Zea mays CSD4 (CSD transcription factor) [B6TP60]

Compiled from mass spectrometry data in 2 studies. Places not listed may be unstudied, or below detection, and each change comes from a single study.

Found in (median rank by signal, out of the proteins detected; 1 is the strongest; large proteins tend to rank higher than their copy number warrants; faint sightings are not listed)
embryo	no. 690 of 1700 (1 study)
root	no. 1600 of 5200 (1 study)
callus	no. 760 of 1100 (1 study)

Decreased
callus induced in culture from immature zygotic embryos of maize Tuxpeño VS-535 vs immature zygotic embryos of maize Tuxpeño VS-535 | callus induced from immature embryo (one month) vs immature embryo | 4.5× (n=3)
mature zygotic embryos of maize Tuxpeño VS-535 vs immature zygotic embryos of maize Tuxpeño VS-535 | mature embryo vs immature embryo | 1.5× (n=3)